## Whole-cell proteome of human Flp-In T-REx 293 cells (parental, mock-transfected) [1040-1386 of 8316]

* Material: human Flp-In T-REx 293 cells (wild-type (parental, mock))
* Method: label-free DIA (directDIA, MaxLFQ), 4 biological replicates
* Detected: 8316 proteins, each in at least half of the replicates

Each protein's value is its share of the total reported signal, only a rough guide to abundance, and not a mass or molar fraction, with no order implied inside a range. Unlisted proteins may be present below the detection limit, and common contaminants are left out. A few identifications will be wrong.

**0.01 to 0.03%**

| gene name | protein name |
| --- | --- |
| ABCB10 | ATP-binding cassette sub-family B member 10, mitochondrial |
| ABCB7 | Iron-sulfur clusters transporter ABCB7, mitochondrial |
| ACACA | Acetyl-CoA carboxylase 1 |
| ACADVL | Very long-chain specific acyl-CoA dehydrogenase, mitochondrial |
| ACOT8 | Acyl-coenzyme A thioesterase 8 |
| ACTN1 | Alpha-actinin-1 |
| ADD1 | Alpha-adducin |
| ADISSP | Adipose-secreted signaling protein |
| ADNP | Activity-dependent neuroprotector homeobox protein |
| AKAP8L | A-kinase anchor protein 8-like |
| ALDH1A2 | Retinal dehydrogenase 2 |
| ALDH4A1 | Delta-1-pyrroline-5-carboxylate dehydrogenase, mitochondrial |
| AP2A1 | AP-2 complex subunit alpha-1 |
| AP2B1 | AP-2 complex subunit beta |
| ARFGAP1 | ADP-ribosylation factor GTPase-activating protein 1 |
| ATAD3B | ATPase family AAA domain-containing protein 3B |
| ATL2 | Atlastin-2 |
| ATP2B1 | Plasma membrane calcium-transporting ATPase 1 |
| ATP6AP1 | V-type proton ATPase subunit S1 |
| ATP6V0A1 | V-type proton ATPase 116 kDa subunit a 1 |
| ATP6V1A | V-type proton ATPase catalytic subunit A |
| AUP1 | Lipid droplet-regulating VLDL assembly factor AUP1 |
| AURKB | Aurora kinase B |
| BANF1 | Barrier-to-autointegration factor |
| BAZ1A | Bromodomain adjacent to zinc finger domain protein 1A |
| BLVRB | Flavin reductase (NADPH) |
| BPTF | Nucleosome-remodeling factor subunit BPTF |
| BRD2 | Bromodomain-containing protein 2 |
| BRD4 | Bromodomain-containing protein 4 |
| CAD | Multifunctional protein CAD |
| CAT | Catalase |
| CCDC43 | Coiled-coil domain-containing protein 43 |
| CDC123 | Translation initiation factor eIF2 assembly protein |
| CDC27 | Cell division cycle protein 27 homolog |
| CDC40 | Pre-mRNA-processing factor 17 |
| CDK9 | Cyclin-dependent kinase 9 |
| CFL2 | Cofilin-2 |
| CHAF1A | Chromatin assembly factor 1 subunit A |
| CHAMP1 | Chromosome alignment-maintaining phosphoprotein 1 |
| CIAPIN1 | Anamorsin |
| CLCC1 | Chloride channel CLIC-like protein 1 |
| CLNS1A | Methylosome subunit pICln |
| CLPTM1L | Lipid scramblase CLPTM1L |
| CNN3 | Calponin-3 |
| CNPY2 | Protein canopy homolog 2 |
| COA3 | Cytochrome c oxidase assembly factor 3 homolog, mitochondrial |
| COPG2 | Coatomer subunit gamma-2 |
| COPS4 | COP9 signalosome complex subunit 4 |
| COPZ1 | Coatomer subunit zeta-1 |
| CPD | Carboxypeptidase D |
| CPNE1 | Copine-1 |
| CPSF1 | Cleavage and polyadenylation specificity factor subunit 1 |
| CPSF2 | Cleavage and polyadenylation specificity factor subunit 2 |
| CRYZ | Quinone oxidoreductase |
| CSNK1E | Casein kinase I isoform epsilon |
| CSTB | Cystatin-B |
| CTDSPL2 | CTD small phosphatase-like protein 2 |
| CTSD | Cathepsin D |
| CUL3 | Cullin-3 |
| CWC15 | Spliceosome-associated protein CWC15 homolog |
| CXADR | Coxsackievirus and adenovirus receptor |
| CYB5R1 | NADH-cytochrome b5 reductase 1 |
| DBNL | Drebrin-like protein |
| DCAF13 | DDB1- and CUL4-associated factor 13 |
| DDX20 | Probable ATP-dependent RNA helicase DDX20 |
| DDX41 | Probable ATP-dependent RNA helicase DDX41 |
| DHFR | Dihydrofolate reductase |
| DIDO1 | Death-inducer obliterator 1 |
| DNAJC2 | DnaJ homolog subfamily C member 2 |
| DSG2 | Desmoglein-2 |
| DSTN | Destrin |
| DUT | Deoxyuridine 5'-triphosphate nucleotidohydrolase, mitochondrial |
| DYNC1LI1 | Cytoplasmic dynein 1 light intermediate chain 1 |
| EDF1 | Endothelial differentiation-related factor 1 |
| EEA1 | Early endosome antigen 1 |
| EHMT1 | Histone-lysine N-methyltransferase EHMT1 |
| EIF3J | Eukaryotic translation initiation factor 3 subunit J |
| EIF3M | Eukaryotic translation initiation factor 3 subunit M |
| ELMOD2 | ELMO domain-containing protein 2 |
| EML4 | Echinoderm microtubule-associated protein-like 4 |
| EPB41L3 | Band 4.1-like protein 3 |
| EPHX1 | Epoxide hydrolase 1 |
| EPPK1 | Epiplakin |
| ERMP1 | Endoplasmic reticulum metallopeptidase 1 |
| ERO1A | ERO1-like protein alpha |
| ERP44 | Endoplasmic reticulum resident protein 44 |
| EXOSC4 | Exosome complex component RRP41 |
| EXOSC6 | Exosome complex component MTR3 |
| FABP5 | Fatty acid-binding protein 5 |
| FAF2 | FAS-associated factor 2 |
| FAHD1 | Oxaloacetate tautomerase FAHD1, mitochondrial |
| FAM3C | Protein FAM3C |
| FAM98A | Protein FAM98A |
| FCF1 | rRNA-processing protein FCF1 homolog |
| FH | Fumarate hydratase, mitochondrial |
| FKBP10 | Peptidyl-prolyl cis-trans isomerase FKBP10 |
| FKBP11 | Peptidyl-prolyl cis-trans isomerase FKBP11 |
| FLOT2 | Flotillin-2 |
| FRG1 | Protein FRG1 |
| FTSJ3 | pre-rRNA 2'-O-ribose RNA methyltransferase FTSJ3 |
| FXR2 | RNA-binding protein FXR2 |
| G3BP2 | Ras GTPase-activating protein-binding protein 2 |
| GALNT2 | Polypeptide N-acetylgalactosaminyltransferase 2 |
| GAPVD1 | GTPase-activating protein and VPS9 domain-containing protein 1 |
| GARS1 | Glycine--tRNA ligase |
| GDI1 | Rab GDP dissociation inhibitor alpha |
| GEMIN4 | Gem-associated protein 4 |
| GGH | Gamma-glutamyl hydrolase |
| GK | Glycerol kinase |
| GLA | Alpha-galactosidase A |
| GLOD4 | Glyoxalase domain-containing protein 4 |
| GLRX3 | Glutaredoxin-3 |
| GLS | Glutaminase kidney isoform, mitochondrial |
| GLYR1 | Cytokine-like nuclear factor N-PAC |
| GNAI2 | Guanine nucleotide-binding protein G(i) subunit alpha-2 |
| GNS | N-acetylglucosamine-6-sulfatase |
| GOLM1 | Golgi membrane protein 1 |
| GOT1 | Aspartate aminotransferase, cytoplasmic |
| GPAA1 | GPI-anchor transamidase component GPAA1 |
| GPATCH4 | G patch domain-containing protein 4 |
| GPD2 | Glycerol-3-phosphate dehydrogenase, mitochondrial |
| GTF3C1 | General transcription factor 3C polypeptide 1 |
| GTF3C3 | General transcription factor 3C polypeptide 3 |
| HDHD5 | Haloacid dehalogenase-like hydrolase domain-containing 5 |
| HLA-C | HLA class I histocompatibility antigen, C alpha chain |
| HMGCS1 | Hydroxymethylglutaryl-CoA synthase, cytoplasmic |
| HMOX2 | Heme oxygenase 2 |
| HNRNPF | Heterogeneous nuclear ribonucleoprotein F |
| IDE | Insulin-degrading enzyme |
| IDI1 | Isopentenyl-diphosphate Delta-isomerase 1 |
| IK | Protein Red |
| IKBIP | Inhibitor of nuclear factor kappa-B kinase-interacting protein |
| ISOC1 | Isochorismatase domain-containing protein 1 |
| JUP | Junction plakoglobin |
| KARS1 | Lysine--tRNA ligase |
| KHDRBS1 | KH domain-containing, RNA-binding, signal transduction-associated protein 1 |
| KIF23 | Kinesin-like protein KIF23 |
| KIF2C | Kinesin-like protein KIF2C |
| KIF4A | Chromosome-associated kinesin KIF4A |
| KIFBP | KIF-binding protein |
| KIFC1 | Kinesin-like protein KIFC1 |
| KLC1 | Kinesin light chain 1 |
| KNOP1 | Lysine-rich nucleolar protein 1 |
| LAMB1 | Laminin subunit beta-1 |
| LAMTOR1 | Ragulator complex protein LAMTOR1 |
| LAP3 | Cytosol aminopeptidase |
| LARP4B | La-related protein 4B |
| LIG3 | DNA ligase 3 |
| LRRC41 | Leucine-rich repeat-containing protein 41 |
| LSG1 | Large subunit GTPase 1 homolog |
| LUC7L2 | Putative RNA-binding protein Luc7-like 2 |
| MAK16 | Protein MAK16 homolog |
| MAP1B | Microtubule-associated protein 1B |
| MAVS | Mitochondrial antiviral-signaling protein |
| ME2 | NAD-dependent malic enzyme, mitochondrial |
| MEPCE | 7SK snRNA methylphosphate capping enzyme |
| MIF | Macrophage migration inhibitory factor |
| MMUT | Methylmalonyl-CoA mutase, mitochondrial |
| MOGS | Mannosyl-oligosaccharide glucosidase |
| MRPL1 | Large ribosomal subunit protein uL1m |
| MRPL11 | Large ribosomal subunit protein uL11m |
| MRPL16 | Large ribosomal subunit protein uL16m |
| MRPL34 | Large ribosomal subunit protein bL34m |
| MRPL45 | Large ribosomal subunit protein mL45 |
| MRPL46 | Large ribosomal subunit protein mL46 |
| MRPS15 | Small ribosomal subunit protein uS15m |
| MRPS9 | Small ribosomal subunit protein uS9m |
| MT-CO2 | Cytochrome c oxidase subunit 2 |
| MTA3 | Metastasis-associated protein MTA3 |
| MYDGF | Myeloid-derived growth factor |
| MYL6B | Myosin light chain 6B |
| MYO6 | Unconventional myosin-VI |
| NADK2 | NAD kinase 2, mitochondrial |
| NBN | Nibrin |
| NCAPD2 | Condensin complex subunit 1 |
| NCAPH | Condensin complex subunit 2 |
| NCBP3 | Nuclear cap-binding protein subunit 3 |
| NDUFA5 | NADH dehydrogenase [ubiquinone] 1 alpha subcomplex subunit 5 |
| NDUFAF3 | NADH dehydrogenase [ubiquinone] 1 alpha subcomplex assembly factor 3 |
| NDUFAF4 | NADH dehydrogenase [ubiquinone] 1 alpha subcomplex assembly factor 4 |
| NFIA | Nuclear factor 1 A-type |
| NIPSNAP3A | Protein NipSnap homolog 3A |
| NKAP | NF-kappa-B-activating protein |
| NOC4L | Nucleolar complex protein 4 homolog |
| NOL10 | Nucleolar protein 10 |
| NOP53 | Ribosome biogenesis protein NOP53 |
| NOSIP | Nitric oxide synthase-interacting protein |
| NPM3 | Nucleoplasmin-3 |
| NRAS | GTPase NRas |
| NSDHL | Sterol-4-alpha-carboxylate 3-dehydrogenase, decarboxylating |
| NSFL1C | NSFL1 cofactor p47 |
| NSUN5 | 28S rRNA (cytosine-C(5))-methyltransferase |
| NUDT19 | Acyl-coenzyme A diphosphatase NUDT19 |
| NUFIP2 | FMR1-interacting protein NUFIP2 |
| NUP188 | Nucleoporin NUP188 |
| NUP35 | Nucleoporin NUP35 |
| NUP50 | Nuclear pore complex protein Nup50 |
| NUP54 | Nucleoporin p54 |
| NUP88 | Nuclear pore complex protein Nup88 |
| NUSAP1 | Nucleolar and spindle-associated protein 1 |
| OGDH | 2-oxoglutarate dehydrogenase complex component E1 |
| OLA1 | Obg-like ATPase 1 |
| OSBP | Oxysterol-binding protein 1 |
| OTUB1 | Ubiquitin thioesterase OTUB1 |
| P3H1 | Prolyl 3-hydroxylase 1 |
| PACSIN2 | Protein kinase C and casein kinase substrate in neurons protein 2 |
| PAFAH1B1 | Platelet-activating factor acetylhydrolase IB subunit beta |
| PALS2 | Protein PALS2 |
| PAPOLA | Poly(A) polymerase alpha |
| PBDC1 | Protein PBDC1 |
| PCNP | PEST proteolytic signal-containing nuclear protein |
| PDCD4 | Programmed cell death protein 4 |
| PDE12 | 2',5'-phosphodiesterase 12 |
| PFKM | ATP-dependent 6-phosphofructokinase, muscle type |
| PGM2 | Phosphopentomutase |
| PICALM | Phosphatidylinositol-binding clathrin assembly protein |
| PIGT | GPI-anchor transamidase component PIGT |
| PKN2 | Serine/threonine-protein kinase N2 |
| PLOD1 | Procollagen-lysine,2-oxoglutarate 5-dioxygenase 1 |
| PLOD3 | Multifunctional procollagen lysine hydroxylase and glycosyltransferase LH3 |
| POGZ | Pogo transposable element with ZNF domain |
| POLA1 | DNA polymerase alpha catalytic subunit |
| POLR1A | DNA-directed RNA polymerase I subunit RPA1 |
| POLR1E | DNA-directed RNA polymerase I subunit RPA49 |
| POLR2G | DNA-directed RNA polymerase II subunit RPB7 |
| POP1 | Ribonucleases P/MRP protein subunit POP1 |
| PPAN | Suppressor of SWI4 1 homolog |
| PPAT | Amidophosphoribosyltransferase |
| PPP3CA | Protein phosphatase 3 catalytic subunit alpha |
| PRAF2 | PRA1 family protein 2 |
| PRC1 | Protein regulator of cytokinesis 1 |
| PSMD12 | 26S proteasome non-ATPase regulatory subunit 12 |
| PSMD7 | 26S proteasome non-ATPase regulatory subunit 7 |
| PSME3 | Proteasome activator complex subunit 3 |
| PSMG1 | Proteasome assembly chaperone 1 |
| PTCD3 | Small ribosomal subunit protein mS39 |
| RAB13 | Ras-related protein Rab-13 |
| RAB2A | Ras-related protein Rab-2A |
| RAB35 | Ras-related protein Rab-35 |
| RAB8A | Ras-related protein Rab-8A |
| RANBP3 | Ran-binding protein 3 |
| RAP2B | Ras-related protein Rap-2b |
| RBBP5 | Retinoblastoma-binding protein 5 |
| RBBP6 | E3 ubiquitin-protein ligase RBBP6 |
| RBM12B | RNA-binding protein 12B |
| RBM3 | RNA-binding protein 3 |
| RBM8A | RNA-binding protein 8A |
| RCL1 | RNA 3'-terminal phosphate cyclase-like protein |
| RCN1 | Reticulocalbin-1 |
| RDH11 | Retinol dehydrogenase 11 |
| REXO4 | RNA exonuclease 4 |
| RFC1 | Replication factor C subunit 1 |
| RNF40 | E3 ubiquitin-protein ligase BRE1B |
| RNH1 | Ribonuclease inhibitor |
| RPS11 | Small ribosomal subunit protein uS17 |
| RRM1 | Ribonucleoside-diphosphate reductase large subunit |
| RRP9 | U3 small nucleolar RNA-interacting protein 2 |
| S100A13 | Protein S100-A13 |
| SACM1L | Phosphatidylinositol-3-phosphatase SAC1 |
| SCAF11 | Protein SCAF11 |
| SCD | Stearoyl-CoA desaturase |
| SCFD1 | Sec1 family domain-containing protein 1 |
| SCRIB | Protein scribble homolog |
| SDAD1 | Protein SDA1 homolog |
| SEC23A | Protein transport protein Sec23A |
| SEC23B | Protein transport protein Sec23B |
| SEC23IP | SEC23-interacting protein |
| SEPTIN11 | Septin-11 |
| SEPTIN7 | Septin-7 |
| SGTA | Small glutamine-rich tetratricopeptide repeat-containing protein alpha |
| SH3GL1 | Endophilin-A2 |
| SIN3A | Paired amphipathic helix protein Sin3a |
| SLC25A10 | Mitochondrial dicarboxylate carrier |
| SLC25A24 | Mitochondrial adenyl nucleotide antiporter SLC25A24 |
| SLC27A2 | Long-chain fatty acid transport protein 2 |
| SMARCD1 | SWI/SNF-related matrix-associated actin-dependent regulator of chromatin subfamily D member 1 |
| SMCHD1 | Structural maintenance of chromosomes flexible hinge domain-containing protein 1 |
| SMN1 | Survival motor neuron protein |
| SMPD4 | Sphingomyelin phosphodiesterase 4 |
| SNAP23 | Synaptosomal-associated protein 23 |
| SNF8 | Vacuolar-sorting protein SNF8 |
| SNW1 | SNW domain-containing protein 1 |
| SNX2 | Sorting nexin-2 |
| SPART | Spartin |
| SPEN | Msx2-interacting protein |
| SPOUT1 | 28S rRNA (uridine-N(3))-methyltransferase |
| SRSF11 | Serine/arginine-rich splicing factor 11 |
| SSU72 | RNA polymerase II subunit A C-terminal domain phosphatase SSU72 |
| STRBP | Spermatid perinuclear RNA-binding protein |
| STUB1 | E3 ubiquitin-protein ligase CHIP |
| SUGP2 | SURP and G-patch domain-containing protein 2 |
| SUGT1 | Protein SGT1 homolog |
| SUMO1 | Small ubiquitin-related modifier 1 |
| SUN1 | SUN domain-containing protein 1 |
| SUPT6H | Transcription elongation factor SPT6 |
| TCEA1 | Transcription elongation factor A protein 1 |
| TDRD15 | Tudor domain-containing protein 15 |
| TERF2IP | Telomeric repeat-binding factor 2-interacting protein 1 |
| TEX10 | Testis-expressed protein 10 |
| TFIP11 | Tuftelin-interacting protein 11 |
| THOC6 | THO complex subunit 6 |
| TJP1 | Tight junction protein 1 |
| TM9SF3 | Transmembrane 9 superfamily member 3 |
| TMED7 | Transmembrane emp24 domain-containing protein 7 |
| TMED9 | Transmembrane emp24 domain-containing protein 9 |
| TMT1A | Thiol S-methyltransferase TMT1A |
| TMTC3 | Protein O-mannosyl-transferase TMTC3 |
| TMX3 | Protein disulfide-isomerase TMX3 |
| TMX4 | Thioredoxin-related transmembrane protein 4 |
| TPD52L2 | Tumor protein D54 |
| TRA2A | Transformer-2 protein homolog alpha |
| TRIP13 | Pachytene checkpoint protein 2 homolog |
| TSR1 | Pre-rRNA-processing protein TSR1 homolog |
| TXLNG | Gamma-taxilin |
| TYMS | Thymidylate synthase |
| UBE2I | SUMO-conjugating enzyme UBC9 |
| UBXN1 | UBX domain-containing protein 1 |
| UGGT1 | UDP-glucose:glycoprotein glucosyltransferase 1 |
| UHRF2 | E3 ubiquitin-protein ligase UHRF2 |
| UQCC2 | Ubiquinol-cytochrome c reductase complex assembly factor 2 |
| URB2 | Unhealthy ribosome biogenesis protein 2 homolog |
| USP39 | Ubiquitin carboxyl-terminal hydrolase 39 |
| USP7 | Ubiquitin carboxyl-terminal hydrolase 7 |
| USP9X | Ubiquitin carboxyl-terminal hydrolase 9X |
| UTP4 | U3 small nucleolar RNA-associated protein 4 homolog |
| VAT1 | Synaptic vesicle membrane protein VAT-1 homolog |
| WARS1 | Tryptophan--tRNA ligase, cytoplasmic |
| WBP11 | WW domain-binding protein 11 |
| WDR3 | WD repeat-containing protein 3 |
| WDR33 | pre-mRNA 3' end processing protein WDR33 |
| WDR46 | WD repeat-containing protein 46 |
| WDR5 | WD repeat-containing protein 5 |
| WDR75 | WD repeat-containing protein 75 |
| WDR77 | Methylosome protein WDR77 |
| WTAP | Pre-mRNA-splicing regulator WTAP |
| YTHDF1 | YTH domain-containing family protein 1 |
| ZC3H13 | Zinc finger CCCH domain-containing protein 13 |
| ZC3H4 | Zinc finger CCCH domain-containing protein 4 |
| ZCCHC8 | Zinc finger CCHC domain-containing protein 8 |
| ZMPSTE24 | CAAX prenyl protease 1 homolog |
| ZMYM4 | Zinc finger MYM-type protein 4 |
| ZNF346 | Zinc finger protein 346 |
| ZNF428 | Zinc finger protein 428 |
| ZNF512 | Zinc finger protein 512 |
| ZNF586 | Zinc finger protein 586 |
| ZNF638 | Zinc finger protein 638 |
| ZRANB2 | Zinc finger Ran-binding domain-containing protein 2 |